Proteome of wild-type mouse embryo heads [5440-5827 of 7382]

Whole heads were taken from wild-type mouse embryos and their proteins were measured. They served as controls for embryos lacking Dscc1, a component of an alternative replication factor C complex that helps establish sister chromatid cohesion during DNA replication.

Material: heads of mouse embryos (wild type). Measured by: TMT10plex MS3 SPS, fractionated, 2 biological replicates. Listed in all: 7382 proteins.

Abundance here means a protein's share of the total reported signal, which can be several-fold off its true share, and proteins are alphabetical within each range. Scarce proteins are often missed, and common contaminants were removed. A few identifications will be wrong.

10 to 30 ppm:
- Abhd13 (Protein ABHD13)
- Abhd16a (Phosphatidylserine lipase ABHD16A)
- Actl6b (Actin-like protein 6B)
- Acyp2 (Acylphosphatase-2)
- Adar (Double-stranded RNA-specific adenosine deaminase)
- Adgra3 (Adhesion G protein-coupled receptor A3)
- Adgrl1 (Adhesion G protein-coupled receptor L1)
- Adgrl3 (Adhesion G protein-coupled receptor L3)
- Agfg2 (Arf-GAP domain and FG repeat-containing protein 2)
- Ahi1 (Jouberin)
- Ahsp (Alpha-hemoglobin-stabilizing protein)
- Alg10b (Dol-P-Glc:Glc(2)Man(9)GlcNAc(2)-PP-Dol alpha-1,2-glucosyltransferase)
- Ammecr1l (AMMECR1-like protein)
- Ankrd52 (Serine/threonine-protein phosphatase 6 regulatory ankyrin repeat subunit C)
- Ankzf1 (tRNA endonuclease ANKZF1)
- Ap3m2 (AP-3 complex subunit mu-2)
- Araf (Serine/threonine-protein kinase A-Raf)
- Arfip2 (Arfaptin-2)
- Arfrp1 (ADP-ribosylation factor-related protein 1)
- Arhgap39 (Rho GTPase-activating protein 39)
- Arhgef18 (Rho guanine nucleotide exchange factor 18)
- Arnt2 (Aryl hydrocarbon receptor nuclear translocator 2)
- Arsa (Arylsulfatase A)
- Atg4a (Cysteine protease ATG4A)
- Atpaf1 (ATP synthase mitochondrial F1 complex assembly factor 1)
- Atxn3 (Ataxin-3)
- Aup1 (Lipid droplet-regulating VLDL assembly factor AUP1)
- Bach2 (Transcription regulator protein BACH2)
- Bak1 (Bcl-2 homologous antagonist/killer)
- Bbs2 (BBSome complex member BBS2)
- Bcor (BCL-6 corepressor)
- Bmpr1a (Bone morphogenetic protein receptor type-1A)
- Bnc2 (Zinc finger protein basonuclin-2)
- Brca1 (Breast cancer type 1 susceptibility protein homolog)
- Brpf1 (Peregrin)
- Btbd1 (BTB/POZ domain-containing protein 1)
- Btbd17 (BTB/POZ domain-containing protein 17)
- Bud23 (18S rRNA (guanine-N(7))-methyltransferase)
- C1qb (Complement C1q subcomponent subunit B)
- C2cd3 (C2 domain-containing protein 3)
- Cacnb3 (Voltage-dependent L-type calcium channel subunit beta-3)
- Camk2a (Calcium/calmodulin-dependent protein kinase type II subunit alpha)
- Casp8ap2 (CASP8-associated protein 2)
- Cav1 (Caveolin-1)
- Ccdc102a (Coiled-coil domain-containing protein 102A)
- Ccdc127 (Coiled-coil domain-containing protein 127)
- Ccp110 (Centriolar coiled-coil protein of 110 kDa)
- Cdc37l1 (Hsp90 co-chaperone Cdc37-like 1)
- Cdc45 (Cell division control protein 45 homolog)
- Cdca2 (Cell division cycle-associated protein 2)
- Cdca5 (Sororin)
- Cdh13 (Cadherin-13)
- Cenpk (Centromere protein K)
- Cep43 (Centrosomal protein 43)
- Cep44 (Centrosomal protein of 44 kDa)
- Cep68 (Centrosomal protein of 68 kDa)
- Chst15 (Carbohydrate sulfotransferase 15)
- Cic (Protein capicua homolog)
- Ckmt1 (Creatine kinase U-type, mitochondrial)
- Clasrp (CLK4-associating serine/arginine rich protein)
- Cldn11 (Claudin-11)
- Clk2 (Dual specificity protein kinase CLK2)
- Clmp (CXADR-like membrane protein)
- Cln5 (Bis(monoacylglycero)phosphate synthase CLN5)
- Clpb (Mitochondrial disaggregase)
- Clptm1l (Lipid scramblase CLPTM1L)
- Clspn (Claspin)
- Clvs1 (Clavesin-1)
- Cmc2 (COX assembly mitochondrial protein 2 homolog)
- Cnp (2',3'-cyclic-nucleotide 3'-phosphodiesterase)
- Cnst (Consortin)
- Cntn1 (Contactin-1)
- Coa3 (Cytochrome c oxidase assembly factor 3 homolog, mitochondrial)
- Coa5 (Cytochrome c oxidase assembly factor 5)
- Cop1 (E3 ubiquitin-protein ligase COP1)
- Copz2 (Coatomer subunit zeta-2)
- Coq7 (NADPH-dependent 3-demethoxyubiquinone 3-hydroxylase, mitochondrial)
- Coq9 (Ubiquinone biosynthesis protein COQ9, mitochondrial)
- Cp (Ceruloplasmin)
- Cplx1 (Complexin-1)
- Crtc1 (CREB-regulated transcription coactivator 1)
- Cryga (Gamma-crystallin A)
- Csnk1g1 (Casein kinase I isoform gamma-1)
- Ctnnal1 (Alpha-catulin)
- Cuta (Protein CutA)
- Dapk3 (Death-associated protein kinase 3)
- Dctpp1 (dCTP pyrophosphatase 1)
- Dcun1d4 (DCN1-like protein 4)
- Dda1 (DET1- and DDB1-associated protein 1)
- Ddr2 (Discoidin domain-containing receptor 2)
- Ddrgk1 (DDRGK domain-containing protein 1)
- Decr2 (Peroxisomal 2,4-dienoyl-CoA reductase [(3E)-enoyl-CoA-producing])
- Dgkz (Diacylglycerol kinase zeta)
- Dip2a (Disco-interacting protein 2 homolog A)
- Dlg2 (Disks large homolog 2)
- Dnajb14 (DnaJ homolog subfamily B member 14)
- Dnal1 (Dynein axonemal light chain 1)
- Dnal4 (Dynein axonemal light chain 4)
- Dohh (Deoxyhypusine hydroxylase)
- Dop1a (Protein DOP1A)
- Dpf1 (Zinc finger protein neuro-d4)
- Dpyd (Dihydropyrimidine dehydrogenase [NADP(+)])
- Dtnbp1 (Dysbindin)
- Dtx3 (Probable E3 ubiquitin-protein ligase DTX3)
- Dus2 (tRNA-dihydrouridine(20) synthase [NAD(P)+]-like)
- Dusp3 (Dual specificity protein phosphatase 3)
- E2f5 (Transcription factor E2F5)
- Ednrb (Endothelin receptor type B)
- Eef1akmt1 (EEF1A lysine methyltransferase 1)
- Eef2k (Eukaryotic elongation factor 2 kinase)
- Efemp2 (EGF-containing fibulin-like extracellular matrix protein 2)
- Eif1b (Eukaryotic translation initiation factor 1b)
- Enpp2 (Autotaxin)
- Epdr1 (Mammalian ependymin-related protein 1)
- Ercc1 (DNA excision repair protein ERCC-1)
- Ergic2 (Endoplasmic reticulum-Golgi intermediate compartment protein 2)
- Esam (Endothelial cell-selective adhesion molecule)
- Esrra (Steroid hormone receptor ERR1)
- Ethe1 (Persulfide dioxygenase ETHE1, mitochondrial)
- Fam118a (Protein FAM118A)
- Fam234a (Protein FAM234A)
- Fam76a (Protein FAM76A)
- Fbll1 (RNA 2'-O-methyltransferase FBLL1)
- Fbxl12 (F-box/LRR-repeat protein 12)
- Fdx1 (Adrenodoxin, mitochondrial)
- Fem1aa (Protein fem-1 homolog A-A)
- Fer (Tyrosine-protein kinase Fer)
- Fgd3 (FYVE, RhoGEF and PH domain-containing protein 3)
- Fhod3 (FH1/FH2 domain-containing protein 3)
- Fntb (Protein farnesyltransferase subunit beta)
- Foxk2 (Forkhead box protein K2)
- Frmd5 (FERM domain-containing protein 5)
- Frs2 (Fibroblast growth factor receptor substrate 2)
- Fv1 (Friend virus susceptibility protein 1)
- Fzd2 (Frizzled-2)
- Gatd1 (Glutamine amidotransferase-like class 1 domain-containing protein 1)
- Gemin2 (Gem-associated protein 2)
- Ggct (Gamma-glutamylcyclotransferase)
- Gins2 (DNA replication complex GINS protein PSF2)
- Gramd4 (GRAM domain-containing protein 4)
- Grpel2 (GrpE protein homolog 2, mitochondrial)
- Gtpbp8 (GTP-binding protein 8)
- Gtse1 (G2 and S phase-expressed protein 1)
- H2bc21 (Histone H2B type 2-E)
- Habp4 (Intracellular hyaluronan-binding protein 4)
- Hace1 (E3 ubiquitin-protein ligase HACE1)
- Hdac10 (Polyamine deacetylase HDAC10)
- Hemgn (Hemogen)
- Hpcal1 (Hippocalcin-like protein 1)
- Ifi30 (Gamma-interferon-inducible lysosomal thiol reductase)
- Igfbpl1 (Insulin-like growth factor-binding protein-like 1)
- Ing1 (Inhibitor of growth protein 1)
- Ino80 (Chromatin-remodeling ATPase INO80)
- Ip6k1 (Inositol hexakisphosphate kinase 1)
- Isca1 (Iron-sulfur cluster assembly 1 homolog, mitochondrial)
- Itga4 (Integrin alpha-4)
- Itgb3 (Integrin beta-3)
- Jmjd1c (Probable JmjC domain-containing histone demethylation protein 2C)
- Kat5 (Histone acetyltransferase KAT5)
- Kdr (Vascular endothelial growth factor receptor 2)
- Kdsr (3-ketodihydrosphingosine reductase)
- Klhdc8b (Kelch domain-containing protein 8B)
- Klhl29 (Kelch-like protein 29)
- Kmt2c (Histone-lysine N-methyltransferase 2C)
- Large1 (Xylosyl- and glucuronyltransferase LARGE1)
- Lgalsl (Galectin-related protein)
- Limk2 (LIM domain kinase 2)
- Lin54 (Protein lin-54 homolog)
- Lin9 (Protein lin-9 homolog)
- Lipe (Hormone-sensitive lipase)
- Lmtk2 (Serine/threonine-protein kinase LMTK2)
- Lmtk3 (Serine/threonine-protein kinase LMTK3)
- Loxl2 (Lysyl oxidase homolog 2)
- Lpcat3 (Lysophospholipid acyltransferase 5)
- Lpin2 (Phosphatidate phosphatase LPIN2)
- Lrp4 (Low-density lipoprotein receptor-related protein 4)
- Lrrc20 (Leucine-rich repeat-containing protein 20)
- Lsm4 (U6 snRNA-associated Sm-like protein LSm4)
- Maml1 (Mastermind-like protein 1)
- Map2k5 (Dual specificity mitogen-activated protein kinase kinase 5)
- Map7d2 (MAP7 domain-containing protein 2)
- Mbd2 (Methyl-CpG-binding domain protein 2)
- Mcee (Methylmalonyl-CoA epimerase, mitochondrial)
- Mcf2l (Guanine nucleotide exchange factor DBS)
- Mcm8 (DNA helicase MCM8)
- Mecom (Histone-lysine N-methyltransferase MECOM)
- Med19 (Mediator of RNA polymerase II transcription subunit 19)
- Med20 (Mediator of RNA polymerase II transcription subunit 20)
- Med21 (Mediator of RNA polymerase II transcription subunit 21)
- Med31 (Mediator of RNA polymerase II transcription subunit 31)
- Mettl14 (N(6)-adenosine-methyltransferase non-catalytic subunit METTL14)
- Mettl6 (tRNA N(3)-cytidine methyltransferase METTL6)
- Mfap2 (Microfibrillar-associated protein 2)
- Mlxip (MLX-interacting protein)
- Mmel1 (Membrane metallo-endopeptidase-like 1)
- Mmgt1 (ER membrane protein complex subunit 5)
- Mocs1 (Molybdenum cofactor biosynthesis protein 1)
- Mocs2 (Molybdopterin synthase catalytic subunit)
- Mrpl13 (Large ribosomal subunit protein uL13m)
- Mrpl14 (Large ribosomal subunit protein uL14m)
- Mrpl34 (Large ribosomal subunit protein bL34m)
- Mrpl35 (Large ribosomal subunit protein bL35m)
- Mrps2 (Small ribosomal subunit protein uS2m)
- Mrps24 (Small ribosomal subunit protein uS3m)
- Myl4 (Myosin light chain 4)
- Myo3b (Myosin-IIIb)
- Mzt1 (Mitotic-spindle organizing protein 1)
- Nab2 (NGFI-A-binding protein 2)
- Natd1 (Protein NATD1)
- Nbl1 (Neuroblastoma suppressor of tumorigenicity 1)
- Ndufa3 (NADH dehydrogenase [ubiquinone] 1 alpha subcomplex subunit 3)
- Ndufaf7 (Protein arginine methyltransferase NDUFAF7, mitochondrial)
- Ndufb9 (NADH dehydrogenase [ubiquinone] 1 beta subcomplex subunit 9)
- Neurl4 (Neuralized-like protein 4)
- Nfatc2ip (NFATC2-interacting protein)
- Nfkb2 (Nuclear factor NF-kappa-B p100 subunit)
- Nhsl1 (NHS-like protein 1)
- Nme3 (Nucleoside diphosphate kinase 3)
- Nob1 (RNA-binding protein NOB1)
- Nol7 (U3 small nucleolar RNA-associated protein NOL7)
- Notch1 (Neurogenic locus notch homolog protein 1)
- Npr3 (Atrial natriuretic peptide receptor 3)
- Nrxn3 (Neurexin-3)
- Nsun5 (28S rRNA (cytosine-C(5))-methyltransferase)
- Nsun6 (tRNA (cytosine(72)-C(5))-methyltransferase NSUN6)
- Nudt12 (NAD-capped RNA hydrolase NUDT12)
- Nudt3 (Diphosphoinositol polyphosphate phosphohydrolase 1)
- Ogfod1 (Prolyl 3-hydroxylase OGFOD1)
- Olfm1 (Noelin)
- Opa3 (Optic atrophy 3 protein homolog)
- Optn (Optineurin)
- Pank3 (Pantothenate kinase 3)
- Papolg (Poly(A) polymerase gamma)
- Pard6g (Partitioning defective 6 homolog gamma)
- Pax9 (Paired box protein Pax-9)
- Pbxip1 (Pre-B-cell leukemia transcription factor-interacting protein 1)
- Pclaf (PCNA-associated factor)
- Pcsk1n (ProSAAS)
- Pde6d (Retinal rod rhodopsin-sensitive cGMP 3',5'-cyclic phosphodiesterase subunit delta)
- Peg10 (Retrotransposon-derived protein PEG10)
- Peli2 (E3 ubiquitin-protein ligase pellino homolog 2)
- Pfkp (ATP-dependent 6-phosphofructokinase, platelet type)
- Pgghg (Protein-glucosylgalactosylhydroxylysine glucosidase)
- Phf20l1 (PHD finger protein 20-like protein 1)
- Phlpp1 (PH domain leucine-rich repeat-containing protein phosphatase 1)
- Pick1 (PRKCA-binding protein)
- Pign (GPI ethanolamine phosphate transferase 1)
- Pigu (GPI-anchor transamidase component PIGU)
- Pir (Pirin)
- Pja1 (E3 ubiquitin-protein ligase Praja-1)
- Pkia (cAMP-dependent protein kinase inhibitor alpha)
- Poc5 (Centrosomal protein POC5)
- Pole4 (DNA polymerase epsilon subunit 4)
- Polr3k (DNA-directed RNA polymerase III subunit RPC10)
- Pop4 (Ribonuclease P protein subunit p29)
- Ppcdc (Phosphopantothenoylcysteine decarboxylase)
- Ppl (Periplakin)
- Ppm1e (Protein phosphatase 1E)
- Ppp1r13l (RelA-associated inhibitor)
- Prkag2 (5'-AMP-activated protein kinase subunit gamma-2)
- Prkce (Protein kinase C epsilon type)
- Prmt6 (Protein arginine N-methyltransferase 6)
- Prorp (Mitochondrial ribonuclease P catalytic subunit)
- Psrc1 (Proline/serine-rich coiled-coil protein 1)
- Ptpdc1 (Protein tyrosine phosphatase domain-containing protein 1)
- Ptprk (Receptor-type tyrosine-protein phosphatase kappa)
- Q5EBG8 (Uncharacterized protein C1orf50 homolog)
- Q91WD4 (UPF0415 protein C7orf25 homolog)
- Q9D7E4 (UPF0449 protein C19orf25 homolog)
- Qprt (Nicotinate-nucleotide pyrophosphorylase [carboxylating])
- Qrsl1 (Glutamyl-tRNA(Gln) amidotransferase subunit A, mitochondrial)
- Qsox2 (Sulfhydryl oxidase 2)
- Rab30 (Ras-related protein Rab-30)
- Rab31 (Ras-related protein Rab-31)
- Rab3b (Ras-related protein Rab-3B)
- Ralbp1 (RalA-binding protein 1)
- Ranbp10 (Ran-binding protein 10)
- Rara (Retinoic acid receptor alpha)
- Rbpms (RNA-binding protein with multiple splicing)
- Reep2 (Receptor expression-enhancing protein 2)
- Repin1 (DNA-binding protein REPIN1)
- Rex1bd (Required for excision 1-B domain-containing protein)
- Rftn1 (Raftlin)
- Rfx3 (Transcription factor RFX3)
- Rgma (Repulsive guidance molecule A)
- Rgs19 (Regulator of G-protein signaling 19)
- Riok1 (Serine/threonine-protein kinase RIO1)
- Riok2 (Serine/threonine-protein kinase RIO2)
- Ripor1 (Rho family-interacting cell polarization regulator 1)
- Rnase4 (Ribonuclease 4)
- Rnf126 (E3 ubiquitin-protein ligase RNF126)
- Rnf168 (E3 ubiquitin-protein ligase RNF168)
- Rnf216 (E3 ubiquitin-protein ligase RNF216)
- Rnf220 (E3 ubiquitin-protein ligase Rnf220)
- Rnf31 (E3 ubiquitin-protein ligase RNF31)
- Rpap2 (Putative RNA polymerase II subunit B1 CTD phosphatase Rpap2)
- Rpgrip1l (Protein fantom)
- Rps27l (Small ribosomal subunit protein eS27-like)
- Rraga (Ras-related GTP-binding protein A)
- Runx1t1 (Protein CBFA2T1)
- Sall1 (Sal-like protein 1)
- Samd1 (Sterile alpha motif domain-containing protein 1)
- Samd14 (Sterile alpha motif domain-containing protein 14)
- Sdk1 (Protein sidekick-1)
- Septin10 (Septin-10)
- Serf1 (Small EDRK-rich factor 1)
- She (SH2 domain-containing adapter protein E)
- Shisa2 (Protein shisa-2 homolog)
- Ska3 (SKA complex subunit 3)
- Slc32a1 (Vesicular inhibitory amino acid transporter)
- Slc43a1 (Large neutral amino acids transporter small subunit 3)
- Slc5a3 (Sodium/myo-inositol cotransporter)
- Slc7a5 (Large neutral amino acids transporter small subunit 1)
- Slc7a6os (Probable RNA polymerase II nuclear localization protein SLC7A6OS)
- Slc8a1 (Sodium/calcium exchanger 1)
- Smim12 (Small integral membrane protein 12)
- Smurf2 (E3 ubiquitin-protein ligase SMURF2)
- Sncaip (Synphilin-1)
- Snrnp35 (U11/U12 small nuclear ribonucleoprotein 35 kDa protein)
- Sox2 (Transcription factor SOX-2)
- Sox6 (Transcription factor SOX-6)
- Spindoc (Spindlin interactor and repressor of chromatin-binding protein)
- Spns1 (Protein spinster homolog 1)
- Sppl2a (Signal peptide peptidase-like 2A)
- Sppl3 (Signal peptide peptidase-like 3)
- Srebf2 (Sterol regulatory element-binding protein 2)
- Ss18l1 (Calcium-responsive transactivator)
- St3gal5 (Lactosylceramide alpha-2,3-sialyltransferase)
- Stard5 (StAR-related lipid transfer protein 5)
- Stim1 (Stromal interaction molecule 1)
- Stom (Stomatin)
- Strada (STE20-related kinase adapter protein alpha)
- Supt4h1a (Transcription elongation factor SPT4-A)
- Supt7l (STAGA complex 65 subunit gamma)
- Surf1 (Surfeit locus protein 1)
- Syn2 (Synapsin-2)
- Syt2 (Synaptotagmin-2)
- Tab2 (TGF-beta-activated kinase 1 and MAP3K7-binding protein 2)
- Tango6 (Transport and Golgi organization protein 6 homolog)
- Tatdn1 (Deoxyribonuclease TATDN1)
- Tbc1d1 (TBC1 domain family member 1)
- Tbck (TBC domain-containing protein kinase-like protein)
- Tceal5 (Transcription elongation factor A protein-like 5)
- Tead1 (Transcriptional enhancer factor TEF-1)
- Tent4b (Terminal nucleotidyltransferase 4B)
- Tgfbrap1 (Transforming growth factor-beta receptor-associated protein 1)
- Tgoln1 (Trans-Golgi network integral membrane protein 1)
- Thap11 (THAP domain-containing protein 11)
- Tiam1 (Rho guanine nucleotide exchange factor TIAM1)
- Timm10 (Mitochondrial import inner membrane translocase subunit Tim10)
- Tm7sf2 (Delta(14)-sterol reductase TM7SF2)
- Tma7 (Translation machinery-associated protein 7)
- Tmem109 (Voltage-gated monoatomic cation channel TMEM109)
- Tmem115 (Transmembrane protein 115)
- Tmem120a (Transmembrane protein 120A)
- Tmem231 (Transmembrane protein 231)
- Tmem237 (Transmembrane protein 237)
- Tmem63b (Mechanosensitive cation channel TMEM63B)
- Tnip1 (TNFAIP3-interacting protein 1)
- Tnrc6a (Trinucleotide repeat-containing gene 6A protein)
- Tra2a (Transformer-2 protein homolog alpha)
- Traf2 (TNF receptor-associated factor 2)
- Traf3ip1 (TRAF3-interacting protein 1)
- Trim35 (E3 ubiquitin-protein ligase TRIM35)
- Trim44 (Tripartite motif-containing protein 44)
- Twnk (Twinkle mtDNA helicase)
- Ubash3b (Ubiquitin-associated and SH3 domain-containing protein B)
- Uckl1 (Uridine-cytidine kinase-like 1)
- Ulk3 (Serine/threonine-protein kinase ULK3)
- Unc45b (Protein unc-45 homolog B)
- Uros (Uroporphyrinogen-III synthase)
- Use1 (Vesicle transport protein USE1)
- Vgll4 (Transcription cofactor vestigial-like protein 4)
- Vps54 (Vacuolar protein sorting-associated protein 54)
- Vps72 (Vacuolar protein sorting-associated protein 72 homolog)
- Vrk2 (Serine/threonine-protein kinase VRK2)
- Vrk3 (Serine/threonine-protein kinase VRK3)
- Wdr59 (GATOR2 complex protein WDR59)
- Wdr76 (WD repeat-containing protein 76)
- Wnt5a (Protein Wnt-5a)
- Yif1b (Protein YIF1B)
- Zbtb8os (Protein archease)
- Znf106 (Zinc finger protein 106)
- Znf131 (Zinc finger protein 131)
- Znf428 (Zinc finger protein 428)
- Znf503 (Zinc finger protein 503)
- Znf740 (Zinc finger protein 740)
- Znf787 (Zinc finger protein 787)